Rattus norvegicus Cth, Cystathionine gamma-lyase

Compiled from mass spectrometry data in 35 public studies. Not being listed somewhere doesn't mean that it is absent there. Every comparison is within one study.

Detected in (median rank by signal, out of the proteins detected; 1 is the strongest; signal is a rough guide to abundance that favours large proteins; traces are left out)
  liver — rank 46 of 2900 (12 studies, middle half 32 to 58)
  primary hepatocytes — rank 65 of 2200 (1 study)
  kidney — rank 200 of 4000 (6 studies, 66 to 590)
  liver microtissues — rank 120 of 880 (1 study)
  urine — rank 180 of 1900 (1 study)
  kidney tubules — rank 520 of 5900 (1 study)
  intestinal fluid — rank 200 of 480 (1 study)
  bone marrow mesenchymal stromal cells — rank 1800 of 7300 (1 study)
  prostate — rank 1300 of 3900 (1 study)
  colon — rank 940 of 1800 (1 study)
  glomerulus — rank 1700 of 6200 (1 study)
  lung — rank 1800 of 5100 (3 studies, 1200 to 3500)
  lateral septum — rank 2000 of 3800 (1 study)
  frontal cortex — rank 2700 of 6700 (1 study)
  NR8383 cells — rank 2800 of 6000 (1 study)
  spinal cord — rank 3700 of 6700 (2 studies, 3100 to 4200)
  hippocampus — rank 4200 of 8500 (2 studies, 3600 to 4800)

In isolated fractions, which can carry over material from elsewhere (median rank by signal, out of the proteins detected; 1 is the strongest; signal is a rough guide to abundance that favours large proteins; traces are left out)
  primary hepatocytes, culture medium — rank 31 of 720 (1 study)
  liver, microsomes — rank 260 of 5400 (1 study)
  urine, extracellular vesicles — rank 85 of 410 (1 study)
  juxtamedullary renal cortex, depleted of abundant proteins — rank 230 of 1500 (1 study)
  outer renal cortex, depleted of abundant proteins — rank 300 of 1500 (1 study)

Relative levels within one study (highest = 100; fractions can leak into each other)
  liver 100, kidney 23, lung 1, skeletal muscle 1, down to spleen 1
  kidney 100, lung 2, skeletal muscle 1

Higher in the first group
  neonatal rat ventricular myocytes in culture | Tbx18 transduction vs GFP transduction | 1.6-fold (n=5)

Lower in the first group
  liver of male Sprague-Dawley rats | pork protein diet vs casein diet | 2-fold (n=10)
  liver of adult female Wistar rats | pregnancy (day 18 of gestation) vs non-pregnant | 1.5-fold (n=7)
  primary cells from DMBA-induced mammary tumours of female Wistar rats, expanded in culture | 3D spheroid culture vs 2D monolayer culture | 3-fold (n=5)

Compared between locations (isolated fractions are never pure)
  Rattus norvegicus | brain vs liver | 93-fold lower (n=3)
  Rattus norvegicus | kidney vs lung | 25-fold higher (n=8, technical repeats)
  Rattus norvegicus | kidney vs liver | 7.1-fold lower (n=3)
  Rattus norvegicus | tubules vs glomeruli, after ex vivo perifusion | 7.1-fold higher (n=3)
  Rattus norvegicus | liver vs brain | 240-fold higher (n=8, technical repeats)
  Rattus norvegicus | lung vs kidney | 54-fold lower (n=4)
  Rattus norvegicus | skeletal muscle vs heart | 4.8-fold higher (n=8, technical repeats)
  Rattus norvegicus | leg muscle vs kidney | 60-fold lower (n=4)
  Rattus norvegicus | testis vs kidney | quantified only in kidney (n=4)